## Salmo salar A9A1A, 4-trimethylaminobutyraldehyde dehydrogenase [B5X2H6]

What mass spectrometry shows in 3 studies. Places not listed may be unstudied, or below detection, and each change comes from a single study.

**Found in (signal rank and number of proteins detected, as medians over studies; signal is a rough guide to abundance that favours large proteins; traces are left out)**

• pituitary gland | #320 of 9400 (1 study)
• telencephalon | #340 of 9700 (1 study)
• cerebellum | #450 of 9300 (1 study)
• medulla oblongata | #490 of 9100 (1 study)
• optic tectum | #530 of 9400 (1 study)
• foodcrust | #110 of 190 (1 study)
• skin mucus | #450 of 860 (1 study)